# yhaQ (Uncharacterized ABC transporter ATP-binding protein YhaQ), Bacillus subtilis [C0SPB4]

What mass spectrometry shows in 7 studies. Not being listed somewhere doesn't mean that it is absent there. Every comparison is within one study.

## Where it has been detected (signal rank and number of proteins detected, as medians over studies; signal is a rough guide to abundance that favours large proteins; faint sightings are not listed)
cultured cells — no. 860 of 1700 (6 studies, 380 to 1000)
pellicle biofilm — no. 1100 of 2500 (1 study)

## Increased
20 h vs 8 h of biofilm growth [pellicle biofilm of Bacillus subtilis NCIB 3610]: 2-fold (n=3)
32 h vs 8 h of biofilm growth [pellicle biofilm of Bacillus subtilis NCIB 3610]: 2.3-fold (n=3)